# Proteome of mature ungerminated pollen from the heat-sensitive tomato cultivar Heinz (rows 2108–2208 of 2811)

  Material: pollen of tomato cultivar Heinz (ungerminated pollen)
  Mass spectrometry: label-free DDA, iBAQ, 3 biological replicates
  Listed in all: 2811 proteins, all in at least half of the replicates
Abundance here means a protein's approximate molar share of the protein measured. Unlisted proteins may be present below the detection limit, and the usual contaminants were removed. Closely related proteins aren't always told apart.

| rank | gene or accession | accession | description | matched species | amount (ppm) | found in |
| --- | --- | --- | --- | --- | --- | --- |
| 2108 | SPCP2 | Q9AUC5 | Solyc01g110110.3.1 Cysteine protease (AHRD V3.3 *** Q9AUC5_IPOBA) | Ipomoea batatas | 9.2 | 2/3 |
| 2109 | APC2 | Q9FI43 | Calcium-dependent mitochondrial ATP-magnesium/phosphate carrier protein 2 | Arabidopsis thaliana | 9.2 | 2/3 |
| 2110 | CTI12_AA248160 | A0A2U1NN53 | Solyc12g089090.2.1 Protein phosphatase 2C family protein (AHRD V3.3 *** A0A2U1NN53_ARTAN) | Artemisia annua | 9.2 | 3/3 |
| 2111 | T459_28030 | A0A1U8EK03 | Solyc11g064920.2.1 Dihydropyrimidinase (AHRD V3.3 *** A0A1U8EK03_CAPAN) | Capsicum annuum | 9.2 | 2/3 |
| 2112 | Solyc09g090730.2.1AMT1 | Solyc09g090730.2.1AMT1 | Solyc09g090730.2.1 AMT1 |  | 9.2 | 2/3 |
| 2113 | Solyc06g065480.4.1Protein-tyrosine-phosp | Solyc06g065480.4.1Protein-tyrosine-phosp | Solyc06g065480.4.1 Protein-tyrosine-phosphatase PT.1 |  | 9.2 | 2/3 |
| 2114 | LOC109013291 | A0A2I4H3Y7 | Solyc04g055000.3.1 inactive TPR repeat-containing thioredoxin TTL3-like (AHRD V3.3 *** A0A2I4H3Y7_9ROSI) | Juglans regia | 9.1 | 3/3 |
| 2115 | Solyc01g097540.4.1annexin4 | Solyc01g097540.4.1annexin4 | Solyc01g097540.4.1 annexin 4 |  | 9.1 | 2/3 |
| 2116 | T459_17347 | A0A1U8H525 | Solyc06g062810.1.1 Glycylpeptide N-tetradecanoyltransferase (AHRD V3.3 *** A0A1U8H525_CAPAN) | Capsicum annuum | 9.1 | 2/3 |
| 2117 | CEY00_Acc16788 | A0A2R6QK70 | Solyc10g006930.4.1 Plant intracellular Ras-group-related LRR protein (AHRD V3.3 *** A0A2R6QK70_ACTCH) | Actinidia chinensis | 9.1 | 2/3 |
| 2118 | CPK1 | B8QUH1 | Solyc10g076900.3.1 Calcium-dependent protein kinase (AHRD V3.3 *** B8QUH1_GOSHI) | Gossypium hirsutum | 9.1 | 2/3 |
| 2119 | CTI12_AA193720 | A0A2U1P5D1 | Solyc12g008710.2.1 Insulinase (Peptidase family M16) protein (AHRD V3.3 *** A0A2U1P5D1_ARTAN) | Artemisia annua | 9 | 2/3 |
| 2120 | OTU5 | Q9LYC7 | OVARIAN TUMOR DOMAIN-containing deubiquitinating enzyme 5 | Arabidopsis thaliana | 9 | 2/3 |
| 2121 | LOC108979088 | A0A2I4DDJ1 | Solyc03g112450.4.1 signal recognition particle receptor subunit beta-like (AHRD V3.3 *** A0A2I4DDJ1_9ROSI) | Juglans regia | 9 | 2/3 |
| 2122 | BVC80_339g20 | A0A200QCB4 | Solyc12g056800.2.1 Oxidoreductase (AHRD V3.3 *** A0A200QCB4_9MAGN) | Macleaya cordata | 9 | 2/3 |
| 2123 | CQW23_03017 | A0A2G2XT28 | Solyc01g088700.4.1 Eukaryotic translation initiation factor 4G (AHRD V3.3 *** A0A2G2XT28_CAPBA) | Capsicum baccatum | 9 | 3/3 |
| 2124 | CQW23_15296 | A0A2G2WLN1 | Solyc06g068990.4.1 Mitogen-activated protein kinase (AHRD V3.3 *** A0A2G2WLN1_CAPBA) | Capsicum baccatum | 9 | 3/3 |
| 2125 | T459_22436 | A0A2G2YPV4 | Solyc09g010190.3.1 Peptidyl-prolyl cis-trans isomerase (AHRD V3.3 *** A0A2G2YPV4_CAPAN) | Capsicum annuum | 9 | 2/3 |
| 2126 | At3g19870 | Q9LT22 | Solyc10g079850.2.1 AP-5 complex subunit beta-like protein (AHRD V3.3 *** Q9LT22_ARATH) | Arabidopsis thaliana | 9 | 2/3 |
| 2127 | CQW23_26029 | A0A2G2VMP6 | Solyc05g013440.3.1 Amine oxidase (AHRD V3.3 *** A0A2G2VMP6_CAPBA) | Capsicum baccatum | 9 | 2/3 |
| 2128 | A0A2G3CFK1 | A0A2G3CFK1 | Solyc04g005450.3.1 Purple acid phosphatase (AHRD V3.3 *** A0A2G3CFK1_CAPCH) |  | 9 | 2/3 |
| 2129 | POP2 | H2D7F1 | Solyc08g022070.3.1 Prolyl oligopeptidase (AHRD V3.3 *** H2D7F1_COFAR) | Coffea arabica | 9 | 3/3 |
| 2130 | Q40119 | Q40119 | Solyc11g065890.2.1 1-acyl-sn-glycerol-3-phosphate acyltransferase (Putative) (AHRD V3.3 *** Q40119_LIMDO) | Limnanthes douglasii | 9 | 2/3 |
| 2131 | T459_03256 | A0A1U8ECL6 | Solyc01g090290.4.1 COP9 signalosome complex subunit 7 (AHRD V3.3 *** A0A1U8ECL6_CAPAN) | Capsicum annuum | 8.9 | 2/3 |
| 2132 | Solyc07g062130.3.1trifunctionalUDP-gluco | Solyc07g062130.3.1trifunctionalUDP-gluco | Solyc07g062130.3.1 trifunctional UDP-glucose 4,6-dehydratase/UDP-4-keto-6-deoxy-D-glucose 3,5-epimerase/UDP-4-keto-L-rhamnose-reductase RH.1 |  | 8.9 | 2/3 |
| 2133 | LOC109013957 | A0A2I4H6L2 | Solyc04g081820.3.1 la-related protein 1C-like (AHRD V3.3 *** A0A2I4H6L2_9ROSI) | Juglans regia | 8.9 | 2/3 |
| 2134 | PUX2 | A0A1J6HWL3 | Solyc01g005430.3.1 Plant ubx domain-containing protein 2 (AHRD V3.3 *** A0A1J6HWL3_NICAT) | Nicotiana attenuata | 8.9 | 2/3 |
| 2135 | Solyc10g083640.2.1Zincfingertranscriptio | Solyc10g083640.2.1Zincfingertranscriptio | Solyc10g083640.2.1 Zinc finger transcription factor 64 |  | 8.9 | 2/3 |
| 2136 | 11437018 | G7L455 | Solyc12g096400.2.1 Plant calmodulin-binding-like protein (AHRD V3.3 *-* G7L455_MEDTR) | Medicago truncatula | 8.9 | 3/3 |
| 2137 | G5DW78 | G5DW78 | Solyc11g068500.2.1 Sec23/sec24 transport family protein (AHRD V3.3 *** G5DW78_SILLA) | Silene latifolia | 8.9 | 2/3 |
| 2138 | At5g18940 | Q3E9D4 | Solyc01g080350.3.1 Mo25 family protein (AHRD V3.3 *** Q3E9D4_ARATH) | Arabidopsis thaliana | 8.9 | 2/3 |
| 2139 | K4C7I7 | K4C7I7 | Solyc06g065580.3.1 Uridine kinase (AHRD V3.3 *** K4C7I7_SOLLC) |  | 8.8 | 2/3 |
| 2140 | CTI12_AA164610 | A0A2U1PDJ1 | Solyc12g098120.3.1 Inositol oxygenase (AHRD V3.3 *** A0A2U1PDJ1_ARTAN) | Artemisia annua | 8.8 | 2/3 |
| 2141 | Solyc10g084750.1.1TRM32-likeprotein(DUF3 | Solyc10g084750.1.1TRM32-likeprotein(DUF3 | Solyc10g084750.1.1 TRM32-like protein (DUF3741) (AHRD V3.3 *** AT5G02390.3) |  | 8.8 | 3/3 |
| 2142 | LOC100280816 | B6SMK8 | Solyc01g109930.4.1 Inositol-1-monophosphatase (AHRD V3.3 *** B6SMK8_MAIZE) | Zea mays | 8.8 | 2/3 |
| 2143 | Solyc09g074230.4.1SlSFP7 | Solyc09g074230.4.1SlSFP7 | Solyc09g074230.4.1 SlSFP7 |  | 8.8 | 2/3 |
| 2144 | A0A2G3CEZ9 | A0A2G3CEZ9 | Solyc04g008660.4.1 ADP-ribosylation factor GTPase-activating protein AGD4 (AHRD V3.3 *** A0A2G3CEZ9_CAPCH) |  | 8.8 | 2/3 |
| 2145 | CTI12_AA098200 | A0A2U1PY84 | Solyc04g081930.3.1 2-oxoglutarate (2OG) and Fe(II)-dependent oxygenase superfamily protein (AHRD V3.3 *-* A0A2U1PY84_ARTAN) | Artemisia annua | 8.8 | 2/3 |
| 2146 | CTI12_AA031200 | A0A2U1QGX3 | Solyc12g097070.3.1 BLISTER (AHRD V3.3 *** A0A2U1QGX3_ARTAN) | Artemisia annua | 8.8 | 2/3 |
| 2147 | BVC80_1835g629 | A0A200R642 | Solyc06g075540.3.1 HAD-superfamily hydrolase (AHRD V3.3 *** A0A200R642_9MAGN) | Macleaya cordata | 8.7 | 2/3 |
| 2148 | Solyc11g067230.2.1Kataninp60ATPase-conta | Solyc11g067230.2.1Kataninp60ATPase-conta | Solyc11g067230.2.1 Katanin p60 ATPase-containing subunit .1 |  | 8.7 | 2/3 |
| 2149 | CQW23_29486 | A0A2G2VJM2 | Solyc12g099000.3.1 S-adenosylmethionine synthase (AHRD V3.3 *** A0A2G2VJM2_CAPBA) | Capsicum baccatum | 8.7 | 2/3 |
| 2150 | LOC109003863 | A0A2I4G1E9 | Solyc03g112650.3.1 heme-binding protein 2-like (AHRD V3.3 *** A0A2I4G1E9_9ROSI) | Juglans regia | 8.7 | 2/3 |
| 2151 | T459_21787 | A0A2G2YXL6 | Solyc05g049950.3.1 Small nuclear ribonucleoprotein-associated protein (AHRD V3.3 *-* A0A2G2YXL6_CAPAN) | Capsicum annuum | 8.7 | 2/3 |
| 2152 | L195_g016949 | A0A2K3MSJ3 | Solyc11g062320.2.1 Proteasome-associated protein ECM29 (AHRD V3.3 *** A0A2K3MSJ3_TRIPR) | Trifolium pratense | 8.6 | 2/3 |
| 2153 | CFOL_v3_15823 | A0A1Q3BWH3 | Solyc05g013170.2.1 GCK domain-containing protein (AHRD V3.3 *-* A0A1Q3BWH3_CEPFO) | Cephalotus follicularis | 8.6 | 2/3 |
| 2154 | GLOINDRAFT_347569 | U9TV27 | Solyc07g041200.3.1 Alpha/beta superfamily hydrolase (AHRD V3.3 *** U9TV27_RHIID) | Rhizophagus irregularis | 8.6 | 2/3 |
| 2155 | Risap | A0A067ZT21 | Solyc06g071190.5.1 Rac5-interacting sub-apical pollen tube protein (AHRD V3.11 *** tr | Nicotiana tabacum | 8.6 | 2/3 |
| 2156 | CTI12_AA198200 | A0A2U1P3B7 | Solyc01g008050.4.1 TRICHOME BIREFRINGENCE-LIKE 27 (AHRD V3.3 *** A0A2U1P3B7_ARTAN) | Artemisia annua | 8.5 | 2/3 |
| 2157 | CQW23_30627 | A0A2G2VA10 | Solyc07g022790.4.1 Calcium-transporting ATPase (AHRD V3.3 *** A0A2G2VA10_CAPBA) | Capsicum baccatum | 8.5 | 2/3 |
| 2158 | Solyc02g067010.3.1ARFguanine-nucleotidee | Solyc02g067010.3.1ARFguanine-nucleotidee | Solyc02g067010.3.1 ARF guanine-nucleotide exchange factor GN.1 |  | 8.5 | 2/3 |
| 2159 | T459_29556 | A0A2G2Y6D5 | Solyc11g007090.3.1 Aspartyl aminopeptidase (AHRD V3.3 *** A0A2G2Y6D5_CAPAN) | Capsicum annuum | 8.5 | 2/3 |
| 2160 | B6TJF9 | B6TJF9 | Solyc08g048240.5.1 FolD bifunctional protein (AHRD V3.11 *** tr | Zea mays | 8.5 | 2/3 |
| 2161 | T459_34613 | A0A2G2XVL2 | Solyc01g112210.3.1 Hexosyltransferase (AHRD V3.3 *** A0A2G2XVL2_CAPAN) | Capsicum annuum | 8.4 | 2/3 |
| 2162 | T459_18136 | A0A2G2ZDQ8 | Solyc06g075020.3.1 ABC transporter G family member 24 (AHRD V3.3 *** A0A2G2ZDQ8_CAPAN) | Capsicum annuum | 8.4 | 2/3 |
| 2163 | Solyc01g090280.4.1Leucinecarboxylmethylt | Solyc01g090280.4.1Leucinecarboxylmethylt | Solyc01g090280.4.1 Leucine carboxyl methyltransferase.1 |  | 8.4 | 3/3 |
| 2164 | M569_03712 | S8EER2 | Solyc01g080940.3.1 5-hydroxyisourate hydrolase (AHRD V3.3 *** S8EER2_9LAMI) | Genlisea aurea | 8.4 | 2/3 |
| 2165 | BVC80_285g37 | A0A200QS88 | Solyc03g058860.3.1 3-dehydroquinate synthase (AHRD V3.3 *** A0A200QS88_9MAGN) | Macleaya cordata | 8.4 | 2/3 |
| 2166 | Solyc04g051590.3.1Glucanendo-1 | Solyc04g051590.3.1Glucanendo-1 | Solyc04g051590.3.1 Glucan endo-1,3-beta-glucosidase 5 (AHRD V3.3 *** A0A2G3B2K5_CAPCH) |  | 8.4 | 2/3 |
| 2167 | K4AYF5 | K4AYF5 | Solyc01g087650.4.1 Conserved oligomeric Golgi complex subunit 8 (AHRD V3.3 *** K4AYF5_SOLLC) |  | 8.4 | 2/3 |
| 2168 | CTI12_AA206430 | A0A2U1P0W9 | Solyc01g090590.3.1 Alpha/beta-Hydrolases superfamily protein (AHRD V3.3 *** A0A2U1P0W9_ARTAN) | Artemisia annua | 8.4 | 3/3 |
| 2169 | BVC80_8127g7 | A0A200R904 | Solyc11g011840.2.1 Oxidoreductase (AHRD V3.3 *** A0A200R904_9MAGN) | Macleaya cordata | 8.3 | 2/3 |
| 2170 | A0A2G3CC26 | A0A2G3CC26 | Solyc08g078880.3.1 Cation/H(+) antiporter 15 (AHRD V3.3 *** A0A2G3CC26_CAPCH) |  | 8.3 | 3/3 |
| 2171 | At1g63380 | F4I227 | Solyc10g080890.2.1 NAD(P)-binding Rossmann-fold superfamily protein (AHRD V3.3 *** F4I227_ARATH) | Arabidopsis thaliana | 8.3 | 2/3 |
| 2172 | Solyc06g052030.3.1Importinsubunitbeta.1 | Solyc06g052030.3.1Importinsubunitbeta.1 | Solyc06g052030.3.1 Importin subunit beta.1 |  | 8.3 | 2/3 |
| 2173 | At4g20720 | F4JVM4 | Solyc07g049750.3.1 Dentin sialophosphoprotein-like protein (AHRD V3.3 *-* F4JVM4_ARATH) | Arabidopsis thaliana | 8.3 | 2/3 |
| 2174 | CQW23_01897 | A0A2G2XPW5 | Solyc08g068210.3.1 Beta-adaptin-like protein (AHRD V3.3 *** A0A2G2XPW5_CAPBA) | Capsicum baccatum | 8.2 | 2/3 |
| 2175 | At5g02080 | A0A1P8BFH8 | Solyc12g056840.2.1 Phosphopantothenate-cysteine ligase-like protein (AHRD V3.3 *** A0A1P8BFH8_ARATH) | Arabidopsis thaliana | 8.2 | 2/3 |
| 2176 | CTI12_AA389140 | A0A2U1MEP7 | Solyc03g007490.3.1 Cytochrome c oxidase assembly protein COX16 (AHRD V3.3 *-* A0A2U1MEP7_ARTAN) | Artemisia annua | 8.2 | 2/3 |
| 2177 | Solyc06g084520.3.1Cul1 | Solyc06g084520.3.1Cul1 | Solyc06g084520.3.1 Cul1 |  | 8.2 | 2/3 |
| 2178 | B6TPP7 | B6TPP7 | Solyc03g121910.1.1 Threonine synthase (AHRD V3.3 *** B6TPP7_MAIZE) | Zea mays | 8.2 | 2/3 |
| 2179 | CHLRE_01g055550v5 | A8JCS0 | Solyc05g012440.4.1 Cytochrome c oxidase assembly protein (AHRD V3.3 *** A8JCS0_CHLRE) | Chlamydomonas reinhardtii | 8.2 | 2/3 |
| 2180 | A0A2G3DGC1 | A0A2G3DGC1 | Solyc01g009443.2.1 Mitochondrial inner membrane protease ATP23 (AHRD V3.11 *** tr |  | 8.2 | 2/3 |
| 2181 | T459_01280 | A0A2G3AGT3 | Solyc08g069231.1.1 L-arabinokinase (AHRD V3.3 *** A0A2G3AGT3_CAPAN) | Capsicum annuum | 8.2 | 3/3 |
| 2182 | ISTL1 | F4HUX0 | Solyc04g072560.3.1 Regulator of Vps4 activity in the MVB pathway protein (AHRD V3.3 *-* F4HUX0_ARATH) | Arabidopsis thaliana | 8.1 | 3/3 |
| 2183 | A0A2G3B4Z9 | A0A2G3B4Z9 | Solyc12g096290.3.1 Exocyst complex component (AHRD V3.3 *** A0A2G3B4Z9_CAPCH) |  | 8.1 | 2/3 |
| 2184 | A0A2S1CEW9 | A0A2S1CEW9 | Solyc01g079490.2.1 Vacuolar protein sorting-associated protein 51-like protein (AHRD V3.3 *** A0A2S1CEW9_PRUYE) | Prunus yedoensis | 8.1 | 2/3 |
| 2185 | T459_24660 | A0A1U8EN68 | Solyc10g006020.3.1 Mitochondrial import inner membrane translocase subunit TIM50 (AHRD V3.3 *** A0A1U8EN68_CAPAN) | Capsicum annuum | 8.1 | 2/3 |
| 2186 | Z97341.16 | Q940I4 | Solyc08g007410.5.1 YbaK/aminoacyl-tRNA synthetase-associated domain-containing protein (AHRD V3.11 *** tr | Arabidopsis thaliana | 8.1 | 2/3 |
| 2187 | CFOL_v3_11174 | A0A1Q3BIE2 | Solyc10g009050.3.1 DUF616 domain-containing protein (AHRD V3.3 *** A0A1Q3BIE2_CEPFO) | Cephalotus follicularis | 8 | 2/3 |
| 2188 | CTI12_AA324550 | A0A2U1MZE4 | Solyc12g014110.2.1 Sodium/calcium exchanger family protein / calcium-binding EF hand family protein (AHRD V3.3 *** A0A2U1MZE4_ARTAN) | Artemisia annua | 8 | 2/3 |
| 2189 | CTI12_AA345010 | A0A2U1MSI1 | Solyc07g007440.1.1 RING/U-box superfamily protein (AHRD V3.3 *-* A0A2U1MSI1_ARTAN) | Artemisia annua | 8 | 2/3 |
| 2190 | K4CZZ0 | K4CZZ0 | Solyc10g047270.2.1 Potassium transporter (AHRD V3.3 *** K4CZZ0_SOLLC) |  | 8 | 2/3 |
| 2191 | Solyc03g111580.3.1Zincfingertranscriptio | Solyc03g111580.3.1Zincfingertranscriptio | Solyc03g111580.3.1 Zinc finger transcription factor 27 |  | 8 | 2/3 |
| 2192 | Solyc04g073990.3.1annexinp34 | Solyc04g073990.3.1annexinp34 | Solyc04g073990.3.1 annexin p34 |  | 8 | 2/3 |
| 2193 | At1g30470 | F4I6B2 | Solyc02g069780.3.1 SIT4 phosphatase-associated family protein (AHRD V3.3 *** F4I6B2_ARATH) | Arabidopsis thaliana | 8 | 2/3 |
| 2194 | LOC109020867 | A0A2I4HS13 | Solyc05g018610.3.1 chaperone protein dnaJ 49-like (AHRD V3.3 *** A0A2I4HS13_9ROSI) | Juglans regia | 8 | 3/3 |
| 2195 | CQW23_00813 | A0A2G2XLV2 | Solyc08g075730.3.1 Fe-S cluster assembly protein DRE2 (AHRD V3.3 *** A0A2G2XLV2_CAPBA) | Capsicum baccatum | 8 | 2/3 |
| 2196 | LOC100276317 | B6T8I8 | Solyc09g098600.2.1 Sec14p-like phosphatidylinositol transfer family protein (AHRD V3.3 *** B6T8I8_MAIZE) | Zea mays | 8 | 2/3 |
| 2197 | T459_14386 | A0A2G2ZHI0 | Solyc04g007610.3.1 Sulfhydryl oxidase (AHRD V3.3 *** A0A2G2ZHI0_CAPAN) | Capsicum annuum | 7.9 | 2/3 |
| 2198 | Solyc07g041160.3.1membraneprotein(AHRDV3 | Solyc07g041160.3.1membraneprotein(AHRDV3 | Solyc07g041160.3.1 membrane protein (AHRD V3.3 *** AT5G35460.2) |  | 7.9 | 2/3 |
| 2199 | A0A2G2VAM8 | A0A2G2VAM8 | Solyc01g105240.3.1 Ubiquitin carboxyl-terminal hydrolase 46 (AHRD V3.3 *** A0A2G2VAM8_CAPBA) | Capsicum baccatum | 7.9 | 2/3 |
| 2200 | A0A200QFJ7 | A0A200QFJ7 | Solyc05g054130.5.1 Mo25-like (AHRD V3.11 *** tr | Macleaya cordata | 7.9 | 2/3 |
| 2201 | Solyc06g008520.4.1Bet1-likeSNARE1.1 | Solyc06g008520.4.1Bet1-likeSNARE1.1 | Solyc06g008520.4.1 Bet1-like SNARE 1.1 |  | 7.9 | 2/3 |
| 2202 | A0A2G3BSY6 | A0A2G3BSY6 | Solyc01g094830.4.1 G-type lectin S-receptor-like serine/threonine-protein kinase SD2-2 (AHRD V3.3 *** A0A2G3BSY6_CAPCH) |  | 7.9 | 3/3 |
| 2203 | Solyc10g079210.2.1Glycosyltransferase-li | Solyc10g079210.2.1Glycosyltransferase-li | Solyc10g079210.2.1 Glycosyltransferase-like KOBITO.1 |  | 7.8 | 3/3 |
| 2204 | CTI12_AA203450 | A0A2U1M8F6 | Solyc05g012610.3.1 Appr-1-p processing enzyme family protein (AHRD V3.3 *** A0A2U1M8F6_ARTAN) | Artemisia annua | 7.8 | 3/3 |
| 2205 | Solyc12g008490.2.1Nucleotide-diphospho-s | Solyc12g008490.2.1Nucleotide-diphospho-s | Solyc12g008490.2.1 Nucleotide-diphospho-sugar transferases superfamily protein (AHRD V3.3 *** AT2G19880.2) |  | 7.8 | 2/3 |
| 2206 | CQW23_10496 | A0A2G2WZZ7 | Solyc01g105100.3.1 Endoplasmic reticulum-Golgi intermediate compartment protein 3 (AHRD V3.3 *** A0A2G2WZZ7_CAPBA) | Capsicum baccatum | 7.8 | 2/3 |
| 2207 | A0A1Y1HY98 | A0A1Y1HY98 | Solyc09g097980.5.1 NAD(P)-linked oxidoreductase, aldo/keto reductase family protein (AHRD V3.11 *** tr | Klebsormidium nitens | 7.8 | 2/3 |
| 2208 | Q8GXC9 | Q8GXC9 | Solyc11g045360.1.1 Actin cross-linking protein, putative (DUF569) (AHRD V3.3 *-* Q8GXC9_ARATH) | Arabidopsis thaliana | 7.8 | 2/3 |